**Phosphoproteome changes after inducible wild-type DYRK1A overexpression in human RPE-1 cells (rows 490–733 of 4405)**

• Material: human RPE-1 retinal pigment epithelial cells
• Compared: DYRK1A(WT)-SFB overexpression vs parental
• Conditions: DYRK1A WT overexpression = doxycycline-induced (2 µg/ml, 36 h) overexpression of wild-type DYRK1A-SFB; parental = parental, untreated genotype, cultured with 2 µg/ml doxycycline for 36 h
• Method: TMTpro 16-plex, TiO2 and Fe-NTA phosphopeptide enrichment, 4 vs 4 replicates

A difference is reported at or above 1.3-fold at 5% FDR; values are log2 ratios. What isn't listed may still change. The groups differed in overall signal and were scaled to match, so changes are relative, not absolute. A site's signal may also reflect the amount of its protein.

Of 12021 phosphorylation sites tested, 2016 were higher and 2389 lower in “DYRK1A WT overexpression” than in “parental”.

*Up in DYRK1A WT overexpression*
• PLXDC2 S506 (Plexin domain-containing protein 2) [Q6UX71]	+1.4, 4/4 agree
• FAM117B S194 (Protein FAM117B) [Q6P1L5]	+1.4, 4/4 agree
• NKTR S463 (NK-tumor recognition protein) [P30414]	+1.4, 4/4 agree
• CPEB4 S99 (Cytoplasmic polyadenylation element-binding protein 4) [Q17RY0]	+1.4, 4/4 agree
• SPTAN1 S1231 (Spectrin alpha chain, non-erythrocytic 1) [Q13813]	+1.4, 4/4 agree
• GNG12 S26 (Guanine nucleotide-binding protein G(I)/G(S)/G(O) subunit gamma-12) [Q9UBI6]	+1.4, 4/4 agree
• PHF12 S131 (PHD finger protein 12) [Q96QT6]	+1.4, 4/4 agree
• KRT8 S258 (Keratin, type II cytoskeletal 8) [P05787]	+1.4, 4/4 agree
• CAVIN2 S27 (Caveolae-associated protein 2) [O95810]	+1.4, 4/4 agree
• GAS2L1 S492 (GAS2-like protein 1) [Q99501]	+1.4, 4/4 agree
• RIN2 T776 and/or T777 and/or T780 (Ras and Rab interactor 2) [Q8WYP3]	+1.4, 4/4 agree
• ATXN2 T666 (Ataxin-2) [Q99700]	+1.4, 4/4 agree
• NEDD4L T302 (E3 ubiquitin-protein ligase NEDD4-like) [Q96PU5]	+1.4, 4/4 agree
• EFNB1 S281 (Ephrin-B1) [P98172]	+1.4, 4/4 agree
• HSPA5 T648 (Endoplasmic reticulum chaperone BiP) [P11021]	+1.4, 4/4 agree
• TMEM192 S230 (Transmembrane protein 192) [Q8IY95]	+1.4, 4/4 agree
• PRR5 S240 (Proline-rich protein 5) [P85299]	+1.4, 4/4 agree
• SPEG S1172 (Striated muscle preferentially expressed protein kinase) [Q15772]	+1.4, 4/4 agree
• GPRC5C S344 (G-protein coupled receptor family C group 5 member C) [Q9NQ84]	+1.4, 4/4 agree
• SYNE1 S8277 (Nesprin-1) [Q8NF91]	+1.4, 4/4 agree
• SYNE1 S8305 (Nesprin-1) [Q8NF91]	+1.4, 4/4 agree
• SND1 S426 (Staphylococcal nuclease domain-containing protein 1) [Q7KZF4]	+1.4, 4/4 agree
• TNKS1BP1 S601 (182 kDa tankyrase-1-binding protein) [Q9C0C2]	+1.4, 4/4 agree
• SPEG S435 (Striated muscle preferentially expressed protein kinase) [Q15772]	+1.4, 4/4 agree
• ARFGAP1 T189 (ADP-ribosylation factor GTPase-activating protein 1) [Q8N6T3]	+1.4, 4/4 agree
• LIMA1 S490 (LIM domain and actin-binding protein 1) [Q9UHB6]	+1.4, 4/4 agree
• TLE3 S217 (Transducin-like enhancer protein 3) [Q04726]	+1.4, 4/4 agree
• LMOD1 S119 (Leiomodin-1) [P29536]	+1.4, 4/4 agree
• EPB41L1 T580 (Band 4.1-like protein 1) [Q9H4G0]	+1.4, 4/4 agree
• PLEC T4030 (Plectin) [Q15149]	+1.4, 4/4 agree
• STX12 S142 (Syntaxin-12) [Q86Y82]	+1.4, 4/4 agree
• PRUNE2 S1833 (Protein prune homolog 2) [Q8WUY3]	+1.4, 4/4 agree
• SETD2 S1228 (Histone-lysine N-methyltransferase SETD2) [Q9BYW2]	+1.4, 4/4 agree
• CDK18 S74 (Cyclin-dependent kinase 18) [Q07002]	+1.4, 4/4 agree
• LIMA1 S686 (LIM domain and actin-binding protein 1) [Q9UHB6]	+1.4, 4/4 agree
• SYMPK S1173 (Symplekin) [Q92797]	+1.4, 4/4 agree
• DOCK6 S178 (Dedicator of cytokinesis protein 6) [Q96HP0]	+1.4, 4/4 agree
• TMEM40 S137 (Transmembrane protein 40) [Q8WWA1]	+1.4, 4/4 agree
• SMARCA2 S329 (Probable global transcription activator SNF2L2) [P51531]	+1.4, 4/4 agree
• ITPR1 S1598 (Inositol 1,4,5-trisphosphate receptor type 1) [Q14643]	+1.4, 4/4 agree
• SPEG S549 (Striated muscle preferentially expressed protein kinase) [Q15772]	+1.4, 4/4 agree
• SNAP23 S20 (Synaptosomal-associated protein) [O00161]	+1.4, 4/4 agree
• RNF11 S14 (RING finger protein 11) [Q9Y3C5]	+1.4, 4/4 agree
• TNRC6B S1816 (Trinucleotide repeat-containing gene 6B protein) [Q9UPQ9]	+1.4, 4/4 agree
• TPRN S362 (Taperin) [Q4KMQ1]	+1.4, 4/4 agree
• ARMCX3 S67 (Armadillo repeat-containing X-linked protein 3) [Q9UH62]	+1.4, 4/4 agree
• LMO7 S1591 (LIM domain only protein 7) [Q8WWI1]	+1.4, 4/4 agree
• KRT8 S274 (Keratin, type II cytoskeletal 8) [P05787]	+1.4, 4/4 agree
• EIF5B S190 (Eukaryotic translation initiation factor 5B) [A0A087WUT6]	+1.4, 4/4 agree
• DICER1 S1852 (Endoribonuclease Dicer) [Q9UPY3]	+1.3, 4/4 agree
• FNDC3B S208 (Fibronectin type III domain-containing protein 3B) [Q53EP0]	+1.3, 4/4 agree
• NAP1L1 T62 (Nucleosome assembly protein 1-like 1) [P55209]	+1.3, 4/4 agree
• SYNM S429 (Synemin) [O15061]	+1.3, 4/4 agree
• SCRIB S1405 (Protein scribble homolog) [A0A0G2JMS7]	+1.3, 4/4 agree
• PRICKLE1 S353 (Prickle-like protein 1) [Q96MT3]	+1.3, 4/4 agree
• CTDP1 T753 (RNA polymerase II subunit A C-terminal domain phosphatase) [Q9Y5B0]	+1.3, 4/4 agree
• JPH2 S469 (Junctophilin-2) [Q9BR39]	+1.3, 4/4 agree
• TMEM160 S48 (Transmembrane protein 160) [Q9NX00]	+1.3, 4/4 agree
• DOCK7 S864 (Dedicator of cytokinesis protein 7) [Q96N67]	+1.3, 4/4 agree
• UBE4B S1265 (Ubiquitin conjugation factor E4 B) [O95155]	+1.3, 4/4 agree
• SYDE2 S622 (Rho GTPase-activating protein SYDE2) [Q5VT97]	+1.3, 4/4 agree
• SPEG S2130 (Striated muscle preferentially expressed protein kinase) [Q15772]	+1.3, 4/4 agree
• TANC1 S270 (Protein TANC1) [Q9C0D5]	+1.3, 4/4 agree
• PPFIA1 S668 (Liprin-alpha-1) [Q13136]	+1.3, 4/4 agree
• TPR T653 (Nucleoprotein TPR) [P12270]	+1.3, 4/4 agree
• MYO18A S987 (Unconventional myosin-XVIIIa) [Q92614]	+1.3, 4/4 agree
• PRRC2B S1690 (Protein PRRC2B) [Q5JSZ5]	+1.3, 4/4 agree
• LIMA1 S132 (LIM domain and actin-binding protein 1) [Q9UHB6]	+1.3, 4/4 agree
• ATXN1 S406 (Ataxin-1) [P54253]	+1.3, 4/4 agree
• PHLDB2 S387 (Pleckstrin homology-like domain family B member 2) [Q86SQ0]	+1.3, 4/4 agree
• PML S527 (Protein PML) [P29590]	+1.3, 4/4 agree
• ATXN2 T741 (Ataxin-2) [Q99700]	+1.3, 4/4 agree
• OXTR S370 (Oxytocin receptor) [P30559]	+1.3, 4/4 agree
• CEP170 T997 (Centrosomal protein of 170 kDa) [Q5SW79]	+1.3, 4/4 agree
• GEMIN7 T3 (Gem-associated protein 7) [Q9H840]	+1.3, 4/4 agree
• SLC25A3 S33 (Solute carrier family 25 member 3) [Q00325]	+1.3, 4/4 agree
• KRT8 S291 (Keratin, type II cytoskeletal 8) [P05787]	+1.3, 4/4 agree
• CFL1 S3 (Cofilin-1) [P23528]	+1.3, 4/4 agree
• PALLD S1118 (Palladin) [Q8WX93]	+1.3, 4/4 agree
• MAP1A T616 (Microtubule-associated protein 1A) [P78559]	+1.3, 4/4 agree
• SPOCD1 T840 (SPOC domain-containing protein 1) [Q6ZMY3]	+1.3, 4/4 agree
• RANBP2 S2280 (E3 SUMO-protein ligase RanBP2) [P49792]	+1.3, 4/4 agree
• CTNND1 T310 (Catenin delta-1) [O60716]	+1.3, 4/4 agree
• ELMSAN1 T698 (ELM2 and SANT domain-containing protein 1) [A0A0A0MSU2]	+1.3, 4/4 agree
• C2CD2 S435 (C2 domain-containing protein 2) [Q9Y426]	+1.3, 4/4 agree
• SNRPA1 S197 (U2 small nuclear ribonucleoprotein A') [P09661]	+1.3, 4/4 agree
• FBLIM1 S222 (Filamin-binding LIM protein 1) [Q8WUP2]	+1.3, 4/4 agree
• CLASP1 S1223 (CLIP-associating protein 1) [Q7Z460]	+1.3, 4/4 agree
• PMCH S138 (Pro-MCH) [P20382]	+1.3, 4/4 agree
• PRUNE2 S699 (Protein prune homolog 2) [Q8WUY3]	+1.3, 4/4 agree
• KRT18 S42 (Keratin, type I cytoskeletal 18) [P05783]	+1.3, 4/4 agree
• LIMA1 S698 (LIM domain and actin-binding protein 1) [Q9UHB6]	+1.3, 4/4 agree
• FAM117B T105 (Protein FAM117B) [Q6P1L5]	+1.3, 4/4 agree
• OXTR S379 and/or S382 (Oxytocin receptor) [P30559]	+1.3, 4/4 agree
• ARHGEF17 T170 (Rho guanine nucleotide exchange factor 17) [Q96PE2]	+1.3, 4/4 agree
• GRAMD2B S29 (GRAM domain-containing protein 2B) [Q96HH9]	+1.3, 4/4 agree
• TJP1 S1617 (Tight junction protein ZO-1) [Q07157]	+1.3, 4/4 agree
• MAP1A T1163 (Microtubule-associated protein 1A) [P78559]	+1.3, 4/4 agree
• SPIRE1 S482 (Protein spire homolog 1) [Q08AE8]	+1.3, 4/4 agree
• RNF169 S292 (E3 ubiquitin-protein ligase RNF169) [Q8NCN4]	+1.3, 4/4 agree
• SNX27 S51 (Sorting nexin-27) [Q96L92]	+1.3, 4/4 agree
• TP53BP1 T922 (TP53-binding protein 1) [Q12888]	+1.3, 4/4 agree
• RTN3 S243 (Reticulon-3) [O95197]	+1.3, 4/4 agree
• DCP1B S448 (mRNA-decapping enzyme 1B) [Q8IZD4]	+1.3, 4/4 agree
• MAP3K12 T9 (Mitogen-activated protein kinase kinase kinase 12) [Q12852]	+1.3, 4/4 agree
• RBM27 T447 (RNA-binding protein 27) [Q9P2N5]	+1.3, 4/4 agree
• MAP1A T2105 (Microtubule-associated protein 1A) [P78559]	+1.3, 4/4 agree
• PALLD S1104 (Palladin) [Q8WX93]	+1.3, 4/4 agree
• SLC2A10 S520 (Solute carrier family 2, facilitated glucose transporter member 10) [O95528]	+1.3, 4/4 agree
• LAMTOR1 S141 (Ragulator complex protein LAMTOR1) [Q6IAA8]	+1.3, 4/4 agree
• PPP1R18 S401 (Phostensin) [Q6NYC8]	+1.3, 4/4 agree
• NCKAP5L S1295 (Nck-associated protein 5-like) [Q9HCH0]	+1.3, 4/4 agree
• JCAD S680 (Junctional cadherin 5-associated protein) [Q9P266]	+1.3, 4/4 agree
• USP34 T3381 (Ubiquitin carboxyl-terminal hydrolase 34) [Q70CQ2]	+1.3, 4/4 agree
• ZNF609 S358 (Zinc finger protein 609) [O15014]	+1.3, 4/4 agree
• PKP2 S313 (Plakophilin-2) [Q99959]	+1.3, 4/4 agree
• PHLDB1 S583 (Pleckstrin homology-like domain family B member 1) [Q86UU1]	+1.3, 4/4 agree
• ACIN1 T363 (Apoptotic chromatin condensation inducer in the nucleus) [Q9UKV3]	+1.3, 4/4 agree
• JPH2 S238 (Junctophilin-2) [Q9BR39]	+1.2, 4/4 agree
• KBTBD7 S683 (Kelch repeat and BTB domain-containing protein 7) [Q8WVZ9]	+1.2, 4/4 agree
• ZC3HAV1 T273 (Zinc finger CCCH-type antiviral protein 1) [Q7Z2W4]	+1.2, 4/4 agree
• CNN3 S323 (Calponin-3) [Q15417]	+1.2, 4/4 agree

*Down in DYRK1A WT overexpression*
• ZBED1 S9 (Zinc finger BED domain-containing protein 1) [O96006]	-1.8, 4/4 agree
• MKI67 T2231 (Proliferation marker protein Ki-67) [P46013]	-1.8, 4/4 agree
• PKMYT1 S50 (Membrane-associated tyrosine- and threonine-specific cdc2-inhibitory kinase) [Q99640]	-1.8, 4/4 agree
• TFDP2 S24 (Transcription factor Dp-2) [Q14188]	-1.8, 4/4 agree
• BRCA1 S395 and/or S398 (Breast cancer type 1 susceptibility protein) [P38398]	-1.8, 4/4 agree
• CENPC S538 (Centromere protein C) [Q03188]	-1.8, 4/4 agree
• BRCA1 S1524 (Breast cancer type 1 susceptibility protein) [P38398]	-1.8, 4/4 agree
• MKI67 S1169 (Proliferation marker protein Ki-67) [P46013]	-1.8, 4/4 agree
• DNMT1 S714 (DNA (cytosine-5)-methyltransferase 1) [P26358]	-1.8, 4/4 agree
• MKI67 S1115 (Proliferation marker protein Ki-67) [P46013]	-1.8, 4/4 agree
• NSD2 S380 (Histone-lysine N-methyltransferase NSD2) [O96028]	-1.8, 4/4 agree
• NIFK T223 (MKI67 FHA domain-interacting nucleolar phosphoprotein) [Q9BYG3]	-1.8, 4/4 agree
• DSN1 S331 (Kinetochore-associated protein DSN1 homolog) [Q9H410]	-1.8, 4/4 agree
• RB1 T373 (Retinoblastoma-associated protein) [P06400]	-1.8, 4/4 agree
• JADE1 S743 (Protein Jade-1) [Q6IE81]	-1.8, 4/4 agree
• CDKN1A S130 (Cyclin-dependent kinase inhibitor 1) [P38936]	-1.8, 4/4 agree
• KMT2B T1484 (Histone-lysine N-methyltransferase 2B) [Q9UMN6]	-1.8, 3/3 agree
• DEPDC1 S110 (DEP domain-containing protein 1A) [Q5TB30]	-1.8, 4/4 agree
• ARHGAP11A S304 (Rho GTPase-activating protein 11A) [Q6P4F7]	-1.8, 4/4 agree
• RACGAP1 T342 (Rac GTPase-activating protein 1) [Q9H0H5]	-1.8, 4/4 agree
• RAD18 S99 (E3 ubiquitin-protein ligase RAD18) [Q9NS91]	-1.8, 4/4 agree
• E2F8 S71 (Transcription factor E2F8) [A0AVK6]	-1.8, 4/4 agree
• ALKBH5 S384 (RNA demethylase ALKBH5) [Q6P6C2]	-1.8, 4/4 agree
• UTP20 T2064 (Small subunit processome component 20 homolog) [O75691]	-1.8, 4/4 agree
• ATAD5 S306 (ATPase family AAA domain-containing protein 5) [Q96QE3]	-1.8, 4/4 agree
• SLBP S23 (Histone RNA hairpin-binding protein) [Q14493]	-1.8, 4/4 agree
• RRP36 S73 (Ribosomal RNA processing protein 36 homolog) [Q96EU6]	-1.8, 4/4 agree
• CLSPN S516 (Claspin) [Q9HAW4]	-1.8, 4/4 agree
• ANKHD1 S1670 (Ankyrin repeat and KH domain-containing protein 1) [Q8IWZ3]	-1.7, 4/4 agree
• CDCA3 S209 (Cell division cycle-associated protein 3) [Q99618]	-1.7, 4/4 agree
• SMTN S277 (Smoothelin) [P53814]	-1.7, 4/4 agree
• MKI67 T328 (Proliferation marker protein Ki-67) [P46013]	-1.7, 4/4 agree
• RB1 T821 (Retinoblastoma-associated protein) [P06400]	-1.7, 4/4 agree
• SAMHD1 T592 (Deoxynucleoside triphosphate triphosphohydrolase SAMHD1) [Q9Y3Z3]	-1.7, 4/4 agree
• ASPM S1825 (Abnormal spindle-like microcephaly-associated protein) [Q8IZT6]	-1.7, 4/4 agree
• CIT S440 (Citron Rho-interacting kinase) [O14578]	-1.7, 4/4 agree
• FANCB T555 (Fanconi anemia group B protein) [Q8NB91]	-1.7, 4/4 agree
• ESCO2 S244 (N-acetyltransferase ESCO2) [Q56NI9]	-1.7, 4/4 agree
• NUMA1 T1984 (Nuclear mitotic apparatus protein 1) [A0A087WY61]	-1.7, 4/4 agree
• MKI67 T1557 (Proliferation marker protein Ki-67) [P46013]	-1.7, 4/4 agree
• FCHO2 S387 (F-BAR domain only protein 2) [Q0JRZ9]	-1.7, 4/4 agree
• ANLN S65 (Anillin) [Q9NQW6]	-1.7, 3/3 agree
• CDCA3 S87 (Cell division cycle-associated protein 3) [Q99618]	-1.7, 4/4 agree
• SETDB1 S1066 (Histone-lysine N-methyltransferase SETDB1) [Q15047]	-1.7, 4/4 agree
• TRA2B S2 (Transformer-2 protein homolog beta) [P62995]	-1.7, 2/2 agree
• MKI67 S1679 (Proliferation marker protein Ki-67) [P46013]	-1.7, 4/4 agree
• ZNF703 T12 (Zinc finger protein 703) [Q9H7S9]	-1.7, 3/3 agree
• UHRF1 S91 (E3 ubiquitin-protein ligase UHRF1) [Q96T88]	-1.7, 4/4 agree
• INCENP S831 (Inner centromere protein) [Q9NQS7]	-1.7, 4/4 agree
• SLX4 S1044 (Structure-specific endonuclease subunit SLX4) [Q8IY92]	-1.7, 4/4 agree
• DNTTIP2 S117 (Deoxynucleotidyltransferase terminal-interacting protein 2) [Q5QJE6]	-1.7, 4/4 agree
• MSH6 S14 (DNA mismatch repair protein Msh6) [P52701]	-1.7, 4/4 agree
• CDCA5 S75 (Sororin) [Q96FF9]	-1.7, 4/4 agree
• CEP152 T1351 (Centrosomal protein of 152 kDa) [O94986]	-1.7, 4/4 agree
• TOP2A S4 (DNA topoisomerase 2-alpha) [P11388]	-1.7, 4/4 agree
• CHAF1A S772 (Chromatin assembly factor 1 subunit A) [Q13111]	-1.7, 4/4 agree
• RBBP8 S347 (DNA endonuclease RBBP8) [Q99708]	-1.7, 4/4 agree
• CIT S2026 (Citron Rho-interacting kinase) [O14578]	-1.7, 4/4 agree
• RSF1 S397 (Remodeling and spacing factor 1) [Q96T23]	-1.7, 4/4 agree
• MKI67 S127 (Proliferation marker protein Ki-67) [P46013]	-1.7, 4/4 agree
• USP1 S42 (Ubiquitin carboxyl-terminal hydrolase 1) [O94782]	-1.7, 4/4 agree
• NELFE S353 (Negative elongation factor E) [P18615]	-1.7, 4/4 agree
• ZNF367 Y307 (Zinc finger protein 367) [Q7RTV3]	-1.7, 4/4 agree
• NUF2 S247 (Kinetochore protein Nuf2) [Q9BZD4]	-1.7, 4/4 agree
• BAZ1B S347 (Tyrosine-protein kinase BAZ1B) [Q9UIG0]	-1.7, 4/4 agree
• SKA3 S155 (Spindle and kinetochore-associated protein 3) [Q8IX90]	-1.7, 4/4 agree
• UTP11 S241 (Probable U3 small nucleolar RNA-associated protein 11) [Q9Y3A2]	-1.7, 4/4 agree
• H4C1 T97 (Histone H4) [P62805]	-1.7, 4/4 agree
• RAI1 S1192 (Retinoic acid-induced protein 1) [Q7Z5J4]	-1.7, 4/4 agree
• KIF23 T450 (Kinesin-like protein) [Q02241]	-1.7, 4/4 agree
• KIF4A S1225 (Chromosome-associated kinesin KIF4A) [O95239]	-1.7, 4/4 agree
• LIG1 S201 (DNA ligase 1) [P18858]	-1.7, 4/4 agree
• SETD2 T1872 (Histone-lysine N-methyltransferase SETD2) [Q9BYW2]	-1.7, 4/4 agree
• RPAIN S18 (RPA-interacting protein) [F5H3Q7]	-1.7, 4/4 agree
• UBXN7 S280 (UBX domain-containing protein 7) [O94888]	-1.7, 2/2 agree
• PIF1 S151 (ATP-dependent DNA helicase PIF1) [Q9H611]	-1.7, 4/4 agree
• MAP3K20 S668 (Mitogen-activated protein kinase kinase kinase 20) [Q9NYL2]	-1.7, 4/4 agree
• TCOF1 T249 (Treacle protein) [Q13428]	-1.7, 4/4 agree
• MCM3 S711 (DNA replication licensing factor MCM3) [P25205]	-1.7, 4/4 agree
• MKI67 T1327 (Proliferation marker protein Ki-67) [P46013]	-1.7, 4/4 agree
• COIL T303 (Coilin) [P38432]	-1.7, 4/4 agree
• ECT2 S861 (Protein ECT2) [Q9H8V3]	-1.6, 4/4 agree
• SHCBP1 S42 (SHC SH2 domain-binding protein 1) [Q8NEM2]	-1.6, 4/4 agree
• ARHGAP11A T508 (Rho GTPase-activating protein 11A) [Q6P4F7]	-1.6, 4/4 agree
• FANCD2 S1412 (Fanconi anemia group D2 protein) [Q9BXW9]	-1.6, 4/4 agree
• INCENP S148 (Inner centromere protein) [Q9NQS7]	-1.6, 4/4 agree
• WDHD1 S407 (WD repeat and HMG-box DNA-binding protein 1) [O75717]	-1.6, 4/4 agree
• MKI67 T1503 (Proliferation marker protein Ki-67) [P46013]	-1.6, 4/4 agree
• ZNF462 S688 (Zinc finger protein 462) [Q96JM2]	-1.6, 4/4 agree
• BAZ1B S349 (Tyrosine-protein kinase BAZ1B) [Q9UIG0]	-1.6, 4/4 agree
• SLX4IP S130 (Protein SLX4IP) [Q5VYV7]	-1.6, 4/4 agree
• MCM2 S27 (DNA replication licensing factor MCM2) [P49736]	-1.6, 4/4 agree
• UBTF S484 (Nucleolar transcription factor 1) [P17480]	-1.6, 4/4 agree
• TPR T2116 (Nucleoprotein TPR) [P12270]	-1.6, 4/4 agree
• ZNF574 S164 (Zinc finger protein 574) [Q6ZN55]	-1.6, 4/4 agree
• H1-4 S55 (Histone H1.4) [P10412]	-1.6, 4/4 agree
• ZKSCAN1 S289 (Zinc finger protein with KRAB and SCAN domains 1) [P17029]	-1.6, 4/4 agree
• CDK1 T161 (Cyclin-dependent kinase 1) [P06493]	-1.6, 4/4 agree
• PHC1 S861 (Polyhomeotic-like protein 1) [P78364]	-1.6, 4/4 agree
• GTSE1 S602 (G2 and S phase-expressed protein 1) [Q9NYZ3]	-1.6, 4/4 agree
• TFDP1 S23 (Transcription factor Dp-1) [Q14186]	-1.6, 4/4 agree
• RIF1 S2172 (Telomere-associated protein RIF1) [Q5UIP0]	-1.6, 4/4 agree
• MKI67 T1193 (Proliferation marker protein Ki-67) [P46013]	-1.6, 4/4 agree
• FOSL1 S101 (Fos-related antigen 1) [P15407]	-1.6, 4/4 agree
• PBK S59 (Lymphokine-activated killer T-cell-originated protein kinase) [Q96KB5]	-1.6, 4/4 agree
• RAPGEF6 S1494 (Rap guanine nucleotide exchange factor 6) [Q8TEU7]	-1.6, 4/4 agree
• MKI67 T2406 (Proliferation marker protein Ki-67) [P46013]	-1.6, 4/4 agree
• MKI67 T1261 (Proliferation marker protein Ki-67) [P46013]	-1.6, 4/4 agree
• PCM1 S428 and/or S431 (Pericentriolar material 1) [Q15154]	-1.6, 3/3 agree
• MGA S607 (MAX gene-associated protein) [Q8IWI9]	-1.6, 4/4 agree
• FZR1 S40 (Fizzy-related protein homolog) [Q9UM11]	-1.6, 4/4 agree
• LEO1 S630 (RNA polymerase-associated protein LEO1) [Q8WVC0]	-1.6, 4/4 agree
• MAPK1IP1L S15 (MAPK-interacting and spindle-stabilizing protein-like) [Q8NDC0]	-1.6, 4/4 agree
• MTA1 T564 (Metastasis-associated protein MTA1) [Q13330]	-1.6, 4/4 agree
• PALB2 S387 (Partner and localizer of BRCA2) [Q86YC2]	-1.6, 4/4 agree
• FOXK2 S424 (Forkhead box protein K2) [Q01167]	-1.6, 4/4 agree
• SPAG5 S135 (Sperm-associated antigen 5) [Q96R06]	-1.6, 4/4 agree
• LIG3 S210 (DNA ligase 3) [P49916]	-1.6, 4/4 agree
• MKI67 S1329 (Proliferation marker protein Ki-67) [P46013]	-1.6, 4/4 agree
• SSX2IP S452 (Afadin- and alpha-actinin-binding protein) [Q9Y2D8]	-1.6, 4/4 agree
• MCM2 S40 (DNA replication licensing factor MCM2) [P49736]	-1.6, 3/3 agree
• SLX4IP S396 (Protein SLX4IP) [Q5VYV7]	-1.6, 4/4 agree